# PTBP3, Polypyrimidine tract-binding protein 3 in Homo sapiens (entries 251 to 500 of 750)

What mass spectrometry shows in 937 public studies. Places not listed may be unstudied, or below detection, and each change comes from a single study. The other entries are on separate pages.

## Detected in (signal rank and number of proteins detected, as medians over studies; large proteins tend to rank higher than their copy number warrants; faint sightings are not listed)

MM6 cells; rank 2100 of 5900 (1 study)
SW480 cells; rank 2200 of 6900 (7 studies, 1600 to 2700)
SD-1 cells; rank 2000 of 5700 (1 study)
HEL92.1.7 cells; rank 2100 of 5800 (1 study)
Calu-3 cells (Homo sapiens with Severe acute respiratory syndrome coronavirus 2); rank 2300 of 7400 (4 studies, 1400 to 5000)
gastric cancer cell lines; rank 2300 of 7500 (1 study)
melanoma tumor; rank 1400 of 2700 (1 study)
MDA-MB-468 cells; rank 2000 of 5600 (5 studies, 1500 to 2400)
K029A cells; rank 2200 of 6600 (1 study)
OPM-2 cells; rank 2400 of 8100 (1 study)
brain microvascular endothelial cells; rank 1900 of 4900 (5 studies, 930 to 2700)
SIG-M5 cells; rank 2100 of 5800 (1 study)
Calu-3 cells; rank 2300 of 7400 (2 studies, 1900 to 2800)
ALL-SIL cells; rank 1600 of 3300 (1 study)
COR-L24 cells; rank 2500 of 8500 (1 study)
colon cancer cells; rank 2100 of 6100 (1 study)
SQ20B cells; rank 1600 of 3200 (1 study)
A549-ACE2 cells (Homo sapiens with Severe acute respiratory syndrome coronavirus 2); rank 2000 of 5400 (2 studies, 1600 to 2400)
brain organoids (Homo sapiens with Oropouche virus); rank 2000 of 5200 (1 study)
stratum corneum; rank 1600 of 3500 (1 study)
HFFF2 cells (Homo sapiens with Human betaherpesvirus 5); rank 2300 of 6800 (1 study)
PLB-985 cells; rank 2100 of 5900 (1 study)
Ishikawa cells; rank 2000 of 5400 (2 studies, 2000 to 2100)
AC16 cells; rank 2200 of 6500 (2 studies, 2200 to 2300)
cultured cancer cells; rank 2500 of 8300 (1 study)
HCC1937 cells; rank 1800 of 4100 (1 study)
CD8+ T cells; rank 1400 of 2600 (3 studies, 1200 to 1700)
MKN cells; rank 1300 of 2200 (1 study)
JHOC-5 cells; rank 2300 of 6900 (2 studies, 2300 to 2400)
UMRC-2 cells; rank 1400 of 2400 (1 study)
Hs 578T cells; rank 2100 of 5500 (1 study)
H9 embryonic stem cells; rank 1900 of 4600 (1 study)
tonsil; rank 2000 of 5000 (1 study)
A549-ACE2 cells; rank 2100 of 5400 (2 studies, 1800 to 2400)
endometrium; rank 1800 of 4000 (1 study)
skin; rank 2000 of 4700 (5 studies, 1400 to 2400)
pancreatic stellate cells; rank 1900 of 4200 (1 study)
CD34+ bone marrow cells; rank 1800 of 4100 (1 study)
HepG2 cells; rank 2300 of 6400 (18 studies, middle half 1900 to 2800)
lung tumor; rank 1800 of 4100 (4 studies, 1600 to 2200)
jejunal enterocytes; rank 2200 of 6200 (1 study)
PC-3 cells; rank 2300 of 6600 (8 studies, middle half 2300 to 2700)
Caco-2 cells (Homo sapiens with Severe acute respiratory syndrome coronavirus 2); rank 2000 of 5100 (4 studies, 1200 to 2800)
KG-1a cells; rank 2200 of 6000 (1 study)
HK-2 cells (Homo sapiens with Severe acute respiratory syndrome coronavirus 2); rank 1900 of 4300 (1 study)
luminal progenitor cells; rank 2200 of 5800 (1 study)
JSQ-3 cells; rank 1600 of 3300 (1 study)
Caco-2 cells; rank 2100 of 5200 (5 studies, 1000 to 3900)
articular chondrocytes; rank 2500 of 7200 (1 study)
Mono-Mac-6 cells; rank 2200 of 6000 (1 study)
SK-OV-3 cells; rank 2000 of 4800 (3 studies, 1600 to 2300)
low-grade serous ovarian carcinoma cell lines; rank 2200 of 5500 (1 study)
MM.1S cells; rank 2200 of 5600 (8 studies, middle half 2000 to 2600)
VCaP cells; rank 2300 of 6300 (2 studies, 1700 to 3000)
BT-474 cells; rank 2300 of 5800 (4 studies, 1600 to 3100)
HEK293 cells; rank 2400 of 6600 (39 studies, middle half 2100 to 3000)
esophagus; rank 2000 of 4600 (4 studies, 870 to 2200)
colon mucosa; rank 1700 of 3300 (3 studies, 1400 to 3100)
LNCaP cells; rank 2400 of 6300 (5 studies, 1700 to 3800)
sputum; rank 1300 of 1800 (1 study)
macrophages; rank 1900 of 3900 (1 study)
RCC4 cells; rank 2400 of 6300 (1 study)
iPSC-derived microglia; rank 2500 of 6700 (2 studies, 1700 to 3200)
low-grade serous ovarian cancer cells; rank 1800 of 3400 (1 study)
P12-ICHIKAWA cells; rank 1700 of 3300 (1 study)
kidney organoids; rank 1900 of 3800 (2 studies, 1700 to 2100)
Huh1 cells; rank 2300 of 5900 (2 studies, 2200 to 2500)
activated CD4+ T cells; rank 1800 of 3400 (1 study)
LP-1 cells; rank 2700 of 8100 (1 study)
prostate cancer organoids; rank 2600 of 7100 (1 study)
ascending colon; rank 1500 of 2300 (1 study)
1411H cells; rank 1400 of 2100 (1 study)
internal thoracic artery endothelial cells; rank 1700 of 3000 (1 study)
lung; rank 2100 of 4700 (5 studies, 1500 to 3700)
dermal fibroblasts; rank 2400 of 5900 (5 studies, 1600 to 3600)
monocytes; rank 1700 of 3000 (3 studies, 880 to 1800)
melanoma; rank 2700 of 7300 (3 studies, 2200 to 3500)
naive pluripotent stem cells; rank 2000 of 4300 (1 study)
SET-2 cells; rank 2400 of 5900 (1 study)
adipose tissue mast cells; rank 1700 of 3000 (1 study)
proximal tubular epithelial cells; rank 2500 of 6400 (1 study)
cervical squamous cell carcinoma cells; rank 2500 of 6300 (1 study)
cardiac organoids; rank 2600 of 6600 (1 study)
SK-N-BE(2)-C cells; rank 2200 of 4700 (1 study)
PC-3 and PC-3M cells; rank 1600 of 2600 (1 study)
SH-SY5Y cells; rank 2700 of 7500 (11 studies, middle half 2300 to 3300)
medulloblastoma tumor; rank 2900 of 8300 (1 study)
umbilical cord blood; rank 1500 of 2200 (1 study)
iPSC-derived endothelial cells; rank 2600 of 6700 (1 study)
pancreatic duct-like organoids; rank 2300 of 5200 (2 studies, 1900 to 2700)
aortic smooth muscle cells; rank 2300 of 5300 (1 study)
A375 cells; rank 2500 of 6200 (10 studies, middle half 2300 to 3100)
TT cells; rank 2900 of 8100 (1 study)
induced regulatory T cells; rank 1900 of 3500 (1 study)
colon; rank 2100 of 4400 (4 studies, 1400 to 2600)
urothelial tumor cells; rank 2000 of 3700 (1 study)
MOLT-4 cells; rank 2400 of 5600 (2 studies, 2200 to 2600)
monocyte-derived dendritic cells; rank 1500 of 2100 (1 study)
AMO-1 cells; rank 2300 of 5300 (1 study)
OCI cells; rank 1700 of 2900 (1 study)
iPS cells; rank 2100 of 4300 (3 studies, 2100 to 2500)
cultured breast cell line; rank 2700 of 6900 (1 study)
PL-21 cells; rank 2500 of 5700 (1 study)
paraganglioma; rank 1900 of 3500 (1 study)
BLM cells; rank 2900 of 7700 (1 study)
NIH:OVCAR-3 cells; rank 2300 of 4900 (1 study)
NCI-H838 cells; rank 1800 of 3100 (1 study)
vertebra; rank 2500 of 5700 (1 study)
pancreatic islets; rank 2400 of 5200 (2 studies, 2200 to 2500)
Ewing sarcoma cells; rank 2800 of 7300 (1 study)
OE33 cells; rank 2200 of 4600 (2 studies, 2100 to 2400)
HMC3 cells; rank 3000 of 8200 (1 study)
NUGC cells; rank 1600 of 2200 (1 study)
pancreatic tumor epithelium; rank 1900 of 3200 (1 study)
LM3 cells; rank 2400 of 5300 (1 study)
gingival fibroblasts (Homo sapiens with Human alphaherpesvirus 1); rank 2400 of 5200 (1 study)
bronchoalveolar lavage fluid; rank 2200 of 4600 (1 study)
293T cells; rank 2900 of 7600 (1 study)
TEX cells; rank 2700 of 6800 (1 study)
jejunal enteroids; rank 2700 of 6700 (1 study)
anterior lens capsule; rank 2500 of 5500 (1 study)
293T cells (Homo sapiens with Severe acute respiratory syndrome coronavirus 2); rank 2900 of 7600 (1 study)
HCCLM3 cells; rank 2500 of 5800 (1 study)
HFFF2 cells; rank 2700 of 6700 (1 study)
iPSC-derived cardiomyocyte differentiation culture; rank 2200 of 4400 (1 study)
iPSC-derived cardiomyocytes; rank 2700 of 6400 (4 studies, 1700 to 3500)
HUVEC-CS cells; rank 2600 of 5900 (1 study)
skin-derived mast cells; rank 2100 of 4100 (1 study)
kidney tubular epithelial cells; rank 3200 of 9200 (1 study)
mammary epithelial and breast cancer cell lines; rank 2200 of 4300 (1 study)
HUVEC; rank 2900 of 7300 (4 studies, 1800 to 3500)
intrahepatic cholangiocarcinoma cell lines; rank 1700 of 2700 (1 study)
Jurkat cells; rank 2700 of 6500 (13 studies, middle half 1900 to 2800)
DAOY cells; rank 2600 of 5900 (2 studies, 2500 to 2700)
mesenchymal stem cells; rank 2900 of 7200 (2 studies, 2100 to 3600)
CuFi-5 cells; rank 2000 of 3700 (1 study)
SK-MEL-2 cells; rank 3000 of 8000 (1 study)
breast tumor; rank 2400 of 4900 (3 studies, 480 to 3200)
A2780 cells; rank 2900 of 7300 (3 studies, 480 to 3400)
iPSC-derived midbrain progenitor cells; rank 2800 of 6700 (1 study)
WM-266-4 cells; rank 1700 of 2500 (1 study)
IMR-90 cells; rank 3000 of 7500 (1 study)
T-REx-293 cells; rank 2900 of 7100 (2 studies, 2600 to 3100)
SK-BR-3 cells; rank 2600 of 5600 (3 studies, 1800 to 2900)
ECRF24 cells; rank 2000 of 3300 (1 study)
HEK293A cells; rank 2300 of 4400 (1 study)
jejunal mucosa; rank 2800 of 6400 (1 study)
HCT116 cells; rank 2600 of 5600 (28 studies, middle half 2100 to 3300)
cancer cell lines; rank 2900 of 6900 (2 studies)
thyroid gland; rank 2200 of 4000 (1 study)
skin mast cells; rank 1900 of 2900 (1 study)
T24 cells; rank 3000 of 7700 (2 studies, 2700 to 3400)
MD55A3 cells; rank 3000 of 7700 (1 study)
HAP1 cells; rank 2900 of 7100 (11 studies, middle half 2200 to 3700)
dermal microvascular endothelial cells; rank 2800 of 6700 (2 studies, 1900 to 3800)
BT40 cells; rank 2400 of 4600 (1 study)
liver sinusoidal endothelial cells; rank 2900 of 6800 (1 study)
HMEC-1 cells; rank 2000 of 3300 (1 study)
HGEK-16 gingival keratinocytes (Homo sapiens with Aggregatibacter actinomycetemcomitans); rank 2000 of 3300 (1 study)
iPSC-derived neurons; rank 2600 of 5600 (4 studies, 1900 to 2800)
lentoid bodies; rank 3200 of 8700 (1 study)
KBM-7 cells; rank 3000 of 7500 (1 study)
MIA PaCa-2 cells; rank 2600 of 5600 (8 studies, middle half 2200 to 2900)
N/TERT-1 keratinocytes; rank 2900 of 6900 (1 study)
H1975 cells; rank 1900 of 3000 (1 study)
iPSC-derived myoblasts; rank 2600 of 5700 (1 study)
urothelial tumoroids; rank 2200 of 3800 (1 study)
HEK293T cells; rank 2700 of 6000 (30 studies, middle half 2000 to 3300)
OKF6/TERT1 cells; rank 2300 of 4100 (1 study)
Patu-T cells; rank 1800 of 2800 (1 study)
astrocytes (Homo sapiens with Severe acute respiratory syndrome coronavirus 2); rank 2600 of 5600 (1 study)
cerebellum; rank 2200 of 3900 (1 study)
epidermis; rank 1800 of 2600 (1 study)
MDA-MB-231 cells; rank 2600 of 5300 (20 studies, middle half 2000 to 3200)
astrocytes (Homo sapiens with Human immunodeficiency virus 1 with Severe acute respiratory syndrome coronavirus 2); rank 2600 of 5600 (1 study)
TIG-3 cells; rank 2900 of 6700 (1 study)
RPMI-8226 cells; rank 2800 of 6200 (2 studies)
astrocytes; rank 2700 of 5600 (1 study)
oral squamous cell carcinoma; rank 2400 of 4600 (1 study)
A-498 cells; rank 2600 of 5300 (2 studies, 1500 to 3700)
bile duct; rank 2400 of 4600 (1 study)
exocrine pancreas parenchyma; rank 2700 of 5900 (1 study)
coronary artery endothelial cells; rank 2500 of 4800 (2 studies, 2100 to 2800)
CaOV3 cells; rank 2600 of 5000 (1 study)
SiHa cells (Homo sapiens with Human papillomavirus type 16); rank 2300 of 3900 (1 study)
pancreatic stroma; rank 2600 of 5300 (1 study)
sperm; rank 3000 of 6800 (2 studies, 2600 to 3300)
kidney cortex; rank 2800 of 6200 (1 study)
meibomian gland carcinoma cells; rank 2200 of 3800 (1 study)
SaOS-2 cells; rank 2700 of 5400 (2 studies, 1300 to 4000)
liver; rank 2700 of 5400 (8 studies, middle half 2200 to 3300)
transplanted colon organoids; rank 2500 of 4700 (1 study)
AsPC-1 cells; rank 2700 of 5300 (2 studies, 1500 to 3800)
KM12L4a cells; rank 2700 of 5600 (1 study)
BeWo b30 cells; rank 2300 of 4000 (1 study)
HGEK-16 gingival keratinocytes; rank 2000 of 3100 (1 study)
SK-MEL-147 cells; rank 3300 of 8000 (1 study)
HCT-15 cells; rank 2700 of 5400 (1 study)
HGEK-16 gingival keratinocytes (Homo sapiens with Aggregatibacter aphrophilus); rank 2100 of 3300 (1 study)
U937 cells; rank 2800 of 5800 (3 studies, 2800 to 3100)
SUM159PT cells; rank 2800 of 5600 (5 studies, 1100 to 3100)
ME-1 cells; rank 2800 of 5800 (1 study)
SUP-T1 cells; rank 2100 of 3100 (1 study)
MCF7 and T47D cells; rank 3200 of 7400 (1 study)
bone marrow mesenchymal progenitor cells; rank 2200 of 3500 (1 study)
SKM-1 cells; rank 2900 of 6000 (1 study)
nasal epithelium ALI culture; rank 2500 of 4300 (1 study)
OCI-AML3 cells; rank 2700 of 5100 (2 studies, 2500 to 2800)
exocrine pancreas; rank 2900 of 5800 (2 studies, 2400 to 3400)
NT2-D1 cells; rank 2600 of 4800 (1 study)
nasal epithelium ALI culture (Homo sapiens with Severe acute respiratory syndrome coronavirus 2); rank 2500 of 4300 (1 study)
SW480 and SW620 cells; rank 2300 of 3700 (1 study)
SCC13 cells; rank 2500 of 4400 (1 study)
pancreatic cancer cells; rank 3200 of 7000 (2 studies, 2900 to 3400)
HEK293T cells (Homo sapiens with Severe acute respiratory syndrome coronavirus 2); rank 2800 of 5200 (1 study)
U1 cells (Homo sapiens with Human immunodeficiency virus 1); rank 3100 of 6400 (1 study)
HGEK-16 gingival keratinocytes (Homo sapiens with Aggregatibacter aphrophilus with Aggregatibacter actinomycetemcomitans); rank 2200 of 3300 (1 study)
HPNE cells; rank 2700 of 4900 (1 study)
DKFZ-BT66 cells; rank 2900 of 5700 (1 study)
brainstem organoids; rank 2100 of 3000 (1 study)
hepatocyte spheroids; rank 2100 of 3100 (1 study)
low-density neutrophils; rank 2200 of 3200 (1 study)
LX-2 cells; rank 3300 of 7300 (2 studies, 3200 to 3400)
SW1990 cells; rank 3200 of 7000 (1 study)
WM239A cells; rank 3300 of 7200 (1 study)
IGROV1 cells; rank 2800 of 5200 (1 study)
DKFZ-BT40 cells; rank 2900 of 5600 (1 study)
nasal mucosa; rank 2500 of 4000 (1 study)
A549 cells (Homo sapiens with Influenza A virus); rank 3300 of 7100 (4 studies, 1800 to 4900)
HepAD38 cells; rank 2600 of 4400 (1 study)
imBMEP-A cells; rank 2300 of 3500 (1 study)
umbilical vein endothelial cells; rank 3000 of 5900 (3 studies, 2800 to 4000)
iPSC-derived dopaminergic neurons; rank 3700 of 8800 (1 study)
MRC-5 cells; rank 2300 of 3500 (1 study)
cardiac endothelial cells; rank 3600 of 8400 (1 study)
kidney endothelial cells; rank 3700 of 8500 (1 study)
dentate gyrus; rank 2800 of 4900 (1 study)
blood outgrowth endothelial cells; rank 3600 of 8300 (1 study)
SK-HEP-1 cells; rank 2400 of 3600 (1 study)
143B cells; rank 2700 of 4500 (1 study)
Huh7 cells (Homo sapiens with MERS coronavirus); rank 3300 of 6900 (1 study)
brain endothelial cells; rank 3700 of 8500 (1 study)
Flp-In 293 cells; rank 3500 of 7700 (1 study)
medulloblastoma; rank 3500 of 7700 (2 studies, 2800 to 4200)
A673 cells; rank 3100 of 5900 (2 studies, 2200 to 4000)
aortic endothelial cells; rank 3700 of 8600 (1 study)
1321N1 cells; rank 4200 of 11000 (1 study)
LGG275 astrocytoma cells; rank 3000 of 5300 (1 study)
SK-N-SH cells (Homo sapiens with Severe acute respiratory syndrome coronavirus 2); rank 2800 of 4600 (1 study)
soleus muscle; rank 3100 of 5800 (1 study)